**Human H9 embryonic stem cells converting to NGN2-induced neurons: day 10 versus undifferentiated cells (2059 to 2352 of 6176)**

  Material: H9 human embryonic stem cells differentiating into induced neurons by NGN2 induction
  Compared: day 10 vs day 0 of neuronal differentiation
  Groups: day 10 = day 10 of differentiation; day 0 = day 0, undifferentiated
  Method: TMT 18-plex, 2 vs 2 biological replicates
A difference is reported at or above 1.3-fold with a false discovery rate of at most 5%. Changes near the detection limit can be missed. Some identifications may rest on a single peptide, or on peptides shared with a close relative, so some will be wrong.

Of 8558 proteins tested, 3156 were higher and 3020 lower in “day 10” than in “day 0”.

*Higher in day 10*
gene_name,protein_id,factor,replicates_agreeing,q
PEX11B,O96011,2.8x,2/2,4e-07
BPNT2,Q9NX62,2.8x,2/2,4e-07
NMNAT1,Q9HAN9,2.8x,2/2,3e-07
KDM1B,Q8NB78,2.8x,2/2,3e-06
ALG9,Q9H6U8,2.8x,2/2,8e-07
RNFT1,Q5M7Z0,2.8x,2/2,9e-05
IAH1,Q2TAA2,2.8x,2/2,9e-06
GNB1,P62873,2.8x,2/2,7e-06
SHF,Q7M4L6,2.8x,2/2,1e-05
AIP,O00170,2.8x,2/2,4e-07
APH1B,Q8WW43,2.8x,2/2,3e-05
CHN1,P15882,2.8x,2/2,1e-06
FAHD1,Q6P587,2.8x,2/2,5e-07
MIB2,Q96AX9,2.8x,2/2,5e-06
SS18L1,O75177,2.8x,2/2,0.0002
APPBP2,Q92624,2.8x,2/2,2e-05
C11orf24,Q96F05,2.8x,2/2,6e-05
LRFN3,Q9BTN0,2.8x,2/2,5e-05
ARPC1A,Q92747,2.8x,2/2,3e-07
HDAC8,Q9BY41,2.8x,2/2,4e-05
DUSP15,Q9H1R2,2.8x,2/2,2e-05
USP31,Q70CQ4,2.8x,2/2,6e-07
COL6A3,P12111,2.8x,2/2,4e-05
SMARCA2,P51531,2.8x,2/2,2e-05
PFN2,P35080,2.8x,2/2,5e-07
AZI2,Q9H6S1,2.8x,2/2,3e-06
COQ8A,Q8NI60,2.8x,2/2,6e-07
TSPAN14,Q8NG11,2.8x,2/2,2e-06
PTPN1,P18031,2.8x,2/2,4e-07
ADCK1,Q86TW2,2.8x,2/2,2e-05
COLGALT1,Q8NBJ5,2.8x,2/2,3e-06
RP2,O75695,2.8x,2/2,3e-07
VIM,P08670,2.8x,2/2,3e-07
EFCAB2,Q5VUJ9,2.8x,2/2,0.0004
ABHD10,Q9NUJ1,2.8x,2/2,4e-07
GNB2,P62879,2.8x,2/2,4e-07
ARHGAP42,A6NI28,2.8x,2/2,2e-06
VPS36,Q86VN1,2.8x,2/2,4e-07
DCTN6,O00399,2.8x,2/2,6e-06
ZNRF2,Q8NHG8,2.8x,2/2,2e-05
GNB4,Q9HAV0,2.8x,2/2,4e-06
TBCB,Q99426,2.8x,2/2,3e-07
THBS4,P35443,2.8x,2/2,3e-06
ZNF618,Q5T7W0,2.8x,2/2,5e-07
TRMT10A,Q8TBZ6,2.8x,2/2,0.0001
PPP6R2,O75170,2.8x,2/2,4e-07
ESD,P10768,2.8x,2/2,4e-07
KLC4,Q9NSK0,2.8x,2/2,3e-07
COX7A2,P14406,2.8x,2/2,5e-07
ATP5PF,P18859,2.8x,2/2,1e-05
DECR1,Q16698,2.8x,2/2,4e-07
AIDA,Q96BJ3,2.8x,2/2,4e-06
TPST1,O60507,2.8x,2/2,9e-07
SLC25A46,Q96AG3,2.8x,2/2,3e-06
AP2A2,O94973,2.8x,2/2,3e-07
MT-ND5,P03915,2.8x,2/2,3e-05
SOS1,Q07889,2.7x,2/2,3e-07
ANP32B,Q92688,2.7x,2/2,1e-06
HSD11B1L,Q7Z5J1,2.7x,2/2,9e-05
SUGCT,Q9HAC7,2.7x,2/2,5e-06
DMWD,Q09019,2.7x,2/2,6e-06
PELI2,Q9HAT8,2.7x,2/2,9e-07
SCML2,Q9UQR0,2.7x,2/2,3e-07
ANKRD54,Q6NXT1,2.7x,2/2,3e-05
BICD1,Q96G01,2.7x,2/2,4e-07
GBP2,P32456,2.7x,2/2,6e-05
ELMOD2,Q8IZ81,2.7x,2/2,3e-07
PLCB1,Q9NQ66,2.7x,2/2,4e-06
DCTN1,Q14203,2.7x,2/2,3e-07
MRC2,Q9UBG0,2.7x,2/2,7e-07
TGFB3,P10600,2.7x,2/2,0.0002
KIF5A,Q12840,2.7x,2/2,3e-07
MACROH2A1,O75367,2.7x,2/2,9e-07
LOXL3,P58215,2.7x,2/2,6e-06
TMEM123,Q8N131,2.7x,2/2,4e-06
PNMA2,Q9UL42,2.7x,2/2,3e-06
SEPTIN6,Q14141,2.7x,2/2,1e-06
CPNE9,Q8IYJ1,2.7x,2/2,8e-06
FGGY,Q96C11,2.7x,2/2,1e-06
UNC13A,Q9UPW8,2.7x,2/2,5e-07
NR2C2,P49116,2.7x,2/2,5e-07
ARB2A,Q8WUF8,2.7x,2/2,5e-07
SBF1,O95248,2.7x,2/2,3e-07
CSAD,Q9Y600,2.7x,2/2,0.0001
KCTD21,Q4G0X4,2.7x,2/2,2e-05
SLITRK5,O94991,2.7x,2/2,7e-06
MAPK12,P53778,2.7x,2/2,2e-05
ATP1B1,P05026,2.7x,2/2,3e-07
SRSF12,Q8WXF0,2.7x,2/2,5e-06
VGF,O15240,2.7x,2/2,4e-07
WRNIP1,Q96S55,2.7x,2/2,8e-07
FUT8,Q9BYC5,2.7x,2/2,4e-06
ZNF76,P36508,2.7x,2/2,5e-06
APBA2,Q99767,2.7x,2/2,5e-07
TTC3,P53804,2.7x,2/2,2e-05
FARP2,O94887,2.7x,2/2,1e-06
RGS12,O14924,2.7x,2/2,1e-06
PCBD2,Q9H0N5,2.7x,2/2,7e-07
BPHL,Q86WA6,2.7x,2/2,5e-07
OTUD7A,Q8TE49,2.7x,2/2,4e-06
NHLRC2,Q8NBF2,2.7x,2/2,5e-07
LCORL,Q8N3X6,2.7x,2/2,1e-05
ARPIN,Q7Z6K5,2.7x,2/2,4e-07
DCTN3,O75935,2.7x,2/2,2e-06
CAPN7,Q9Y6W3,2.7x,2/2,1e-06
GBA1,P04062,2.7x,2/2,6e-07
TMEM30A,Q9NV96,2.7x,2/2,3e-05
MTFR1L,Q9H019,2.7x,2/2,4e-07
GNB3,P16520,2.7x,2/2,9e-07
NDRG4,Q9ULP0,2.7x,2/2,7e-06
PMVK,Q15126,2.7x,2/2,4e-07
RCAN1,P53805,2.7x,2/2,1e-06
EFNB1,P98172,2.7x,2/2,1e-05
SYNPO,Q8N3V7,2.7x,2/2,2e-05
CTNND2,Q9UQB3,2.7x,2/2,3e-05
MEF2D,Q14814,2.7x,2/2,4e-07
ARHGAP32,A7KAX9,2.7x,2/2,7e-07
PCIF1,Q9H4Z3,2.7x,2/2,5e-07
MBD1,Q9UIS9,2.7x,2/2,4e-06
LRP12,Q9Y561,2.7x,2/2,4e-06
GBE1,Q04446,2.7x,2/2,1e-06
RBM4B,Q9BQ04,2.7x,2/2,2e-05
KHNYN,O15037,2.7x,2/2,8e-07
NATD1,Q8N6N6,2.7x,2/2,5e-05
HEMK2,Q9Y5N5,2.7x,2/2,4e-07
RIOK3,O14730,2.7x,2/2,5e-07
SNRK,Q9NRH2,2.7x,2/2,2e-06
TTC5,Q8N0Z6,2.7x,2/2,1e-06
BRSK2,Q8IWQ3,2.7x,2/2,3e-06
ATCAY,Q86WG3,2.7x,2/2,4e-06
DCAF6,Q58WW2,2.7x,2/2,3e-06
TANGO2,Q6ICL3,2.7x,2/2,2e-05
RNH1,P13489,2.7x,2/2,8e-07
AGPAT1,Q99943,2.7x,2/2,9e-07
RB1,P06400,2.7x,2/2,4e-07
FOXP4,Q8IVH2,2.7x,2/2,2e-06
FAM118A,Q9NWS6,2.6x,2/2,1e-06
CUL9,Q8IWT3,2.6x,2/2,2e-06
BTN2A1,Q7KYR7,2.6x,2/2,2e-06
ARL10,Q8N8L6,2.6x,2/2,4e-06
WASF1,Q92558,2.6x,2/2,2e-06
ZBTB5,O15062,2.6x,2/2,9e-05
BCAS3,Q9H6U6,2.6x,2/2,3e-06
ST7,Q9NRC1,2.6x,2/2,2e-06
NECAP1,Q8NC96,2.6x,2/2,2e-05
TTLL7,Q6ZT98,2.6x,2/2,3e-05
TMEM38B,Q9NVV0,2.6x,2/2,8e-05

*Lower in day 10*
gene,accession,factor,replicates_agreeing,q
FASTKD3,Q14CZ7,2.6x,2/2,4e-06
PPP2R5A,Q15172,2.6x,2/2,5e-06
LRBA,P50851,2.6x,2/2,3e-06
HJURP,Q8NCD3,2.6x,2/2,2e-06
AP3B1,O00203,2.6x,2/2,9e-06
CENPS,Q8N2Z9,2.6x,2/2,0.0003
RNF220,Q5VTB9,2.6x,2/2,4e-05
RPS6KA1,Q15418,2.6x,2/2,4e-07
FANCD2,Q9BXW9,2.6x,2/2,1e-06
SLC29A1,Q99808,2.6x,2/2,2e-06
EURL,Q9NYK6,2.6x,2/2,9e-06
U2SURP,O15042,2.6x,2/2,2e-06
PCDHGB7,Q9Y5F8,2.6x,2/2,5e-07
PPP1R13L,Q8WUF5,2.6x,2/2,4e-07
ETV6,P41212,2.6x,2/2,4e-07
SLC16A3,O15427,2.6x,2/2,9e-05
ABCC5,O15440,2.6x,2/2,6e-06
UNC5B,Q8IZJ1,2.6x,2/2,8e-05
NOP58,Q9Y2X3,2.6x,2/2,4e-06
RRBP1,Q9P2E9,2.6x,2/2,4e-07
PPIF,P30405,2.6x,2/2,6e-05
EIF3M,Q7L2H7,2.6x,2/2,4e-07
SALL3,Q9BXA9,2.6x,2/2,6e-06
TENT2,Q6PIY7,2.6x,2/2,1e-05
NUP42,O15504,2.6x,2/2,1e-06
CDYL,Q9Y232,2.6x,2/2,4e-07
EMB,Q6PCB8,2.6x,2/2,6e-07
STRBP,Q96SI9,2.6x,2/2,1e-06
ADNP2,Q6IQ32,2.6x,2/2,6e-05
NPEPL1,Q8NDH3,2.6x,2/2,7e-07
ZYX,Q15942,2.6x,2/2,4e-07
NUP98,P52948,2.6x,2/2,9e-07
TFAP4,Q01664,2.6x,2/2,8e-06
PYCR1,P32322,2.6x,2/2,0.0002
MYO1E,Q12965,2.6x,2/2,4e-07
HSPA14,Q0VDF9,2.6x,2/2,4e-07
MSH6,P52701,2.5x,2/2,4e-07
CCDC137,Q6PK04,2.5x,2/2,6e-07
WDR3,Q9UNX4,2.5x,2/2,5e-07
ZFAND5,O76080,2.5x,2/2,2e-05
FNDC3B,Q53EP0,2.5x,2/2,6e-07
UTP25,Q68CQ4,2.5x,2/2,1e-06
LRRC41,Q15345,2.5x,2/2,1e-06
PDSS1,Q5T2R2,2.5x,2/2,3e-05
CGN,Q9P2M7,2.5x,2/2,4e-07
OGFOD2,Q6N063,2.5x,2/2,5e-06
PHF3,Q92576,2.5x,2/2,4e-07
ZMYND19,Q96E35,2.5x,2/2,3e-06
NKAP,Q8N5F7,2.5x,2/2,0.0004
ALAS1,P13196,2.5x,2/2,1e-05
CHTF8,P0CG13,2.5x,2/2,9e-07
YRDC,Q86U90,2.5x,2/2,1e-06
KATNA1,O75449,2.5x,2/2,4e-07
RPL36,Q9Y3U8,2.5x,2/2,4e-07
DNAAF2,Q9NVR5,2.5x,2/2,1e-06
POC1A,Q8NBT0,2.5x,2/2,1e-06
RBL1,P28749,2.5x,2/2,1e-06
PRR12,Q9ULL5,2.5x,2/2,5e-05
TASOR2,Q5VWN6,2.5x,2/2,7e-07
MYH14,Q7Z406,2.5x,2/2,5e-07
GART,P22102,2.5x,2/2,4e-07
NUP107,P57740,2.5x,2/2,5e-07
NUFIP2,Q7Z417,2.5x,2/2,4e-07
PTBP1,P26599,2.5x,2/2,4e-07
GUF1,Q8N442,2.5x,2/2,1e-06
RPS7,P62081,2.5x,2/2,6e-07
TENT4B,Q8NDF8,2.5x,2/2,1e-06
MYO5B,Q9ULV0,2.5x,2/2,6e-06
NXT2,Q9NPJ8,2.5x,2/2,2e-05
TTC7A,Q9ULT0,2.5x,2/2,0.002
UACA,Q9BZF9,2.5x,2/2,1e-06
NPM1,P06748,2.5x,2/2,6e-07
RPL7L1,Q6DKI1,2.5x,2/2,3e-06
SNAPC2,Q13487,2.5x,2/2,3e-06
TARS1,P26639,2.5x,2/2,5e-07
DDX51,Q8N8A6,2.5x,2/2,1e-06
NUP188,Q5SRE5,2.5x,2/2,7e-07
TAS2R42,Q7RTR8,2.5x,2/2,1e-05
DDX24,Q9GZR7,2.5x,2/2,9e-07
SYN3,O14994,2.5x,2/2,2e-05
ABCF2,Q9UG63,2.5x,2/2,5e-07
TLN1,Q9Y490,2.5x,2/2,9e-07
AFF4,Q9UHB7,2.5x,2/2,8e-06
NDUFAF2,Q8N183,2.5x,2/2,2e-06
CIB1,Q99828,2.5x,2/2,2e-05
UNG,P13051,2.5x,2/2,6e-07
MYO1C,O00159,2.5x,2/2,5e-07
POLE,Q07864,2.5x,2/2,6e-07
ZDHHC9,Q9Y397,2.5x,2/2,6e-06
GTPBP2,Q9BX10,2.5x,2/2,2e-06
NUP160,Q12769,2.5x,2/2,1e-06
MVD,P53602,2.5x,2/2,1e-06
DNAJC21,Q5F1R6,2.5x,2/2,1e-06
RPF1,Q9H9Y2,2.5x,2/2,2e-06
RYK,P34925,2.5x,2/2,0.0001
BARD1,Q99728,2.5x,2/2,6e-06
PNO1,Q9NRX1,2.5x,2/2,3e-05
RPS18,P62269,2.5x,2/2,2e-06
QSER1,A0A3B3IRW6,2.5x,2/2,5e-07
PEX6,Q13608,2.5x,2/2,9e-05
RTTN,Q86VV8,2.5x,2/2,1e-06
PUS7L,Q9H0K6,2.4x,2/2,7e-07
CTDSPL,O15194,2.4x,2/2,4e-06
PCID2,Q5JVF3,2.4x,2/2,6e-07
NUP210,Q8TEM1,2.4x,2/2,6e-07
USP45,Q70EL2,2.4x,2/2,4e-05
DRG1,Q9Y295,2.4x,2/2,2e-06
THAP4,Q8WY91,2.4x,2/2,1e-06
BIRC5,O15392,2.4x,2/2,2e-06
PTCD2,Q8WV60,2.4x,2/2,9e-06
BRD2,P25440,2.4x,2/2,2e-05
TUBA1C,Q9BQE3,2.4x,2/2,4e-05
RAVER1,Q8IY67,2.4x,2/2,5e-07
CDCA3,Q99618,2.4x,2/2,5e-06
MORF4L2,Q15014,2.4x,2/2,7e-06
RPL22,P35268,2.4x,2/2,5e-07
DAPK3,O43293,2.4x,2/2,3e-06
NUP50,Q9UKX7,2.4x,2/2,9e-07
MSH2,P43246,2.4x,2/2,9e-07
GFPT1,Q06210,2.4x,2/2,9e-07
SPTY2D1,Q68D10,2.4x,2/2,1e-06
TUBD1,Q9UJT1,2.4x,2/2,8e-06
TRABD,Q9H4I3,2.4x,2/2,2e-05
MMACHC,Q9Y4U1,2.4x,2/2,2e-05
SLC7A5,Q01650,2.4x,2/2,3e-05
LGALS3,P17931,2.4x,2/2,3e-05
RPL23,P62829,2.4x,2/2,5e-07
ATF7IP2,Q5U623,2.4x,2/2,7e-05
GRPEL2,Q8TAA5,2.4x,2/2,2e-06
UGGT2,Q9NYU1,2.4x,2/2,9e-07
ZNF593,O00488,2.4x,2/2,6e-06
TBC1D4,O60343,2.4x,2/2,6e-07
TERF1,P54274,2.4x,2/2,2e-05
GRSF1,Q12849,2.4x,2/2,1e-06
PLEKHB2,Q96CS7,2.4x,2/2,0.0003
UPF2,Q9HAU5,2.4x,2/2,2e-05
GNL2,Q13823,2.4x,2/2,6e-07
LPCAT1,Q8NF37,2.4x,2/2,1e-06
FASTKD2,Q9NYY8,2.4x,2/2,1e-05
PAPOLG,Q9BWT3,2.4x,2/2,1e-06
RSL1D1,O76021,2.4x,2/2,1e-06
ATAD5,Q96QE3,2.4x,2/2,3e-05
RPS15,K7ELC2,2.4x,2/2,5e-05
CHTF18,Q8WVB6,2.4x,2/2,3e-06
VAT1L,Q9HCJ6,2.4x,2/2,6e-07
CMTM8,Q8IZV2,2.4x,2/2,0.0004
PMS1,P54277,2.4x,2/2,8e-07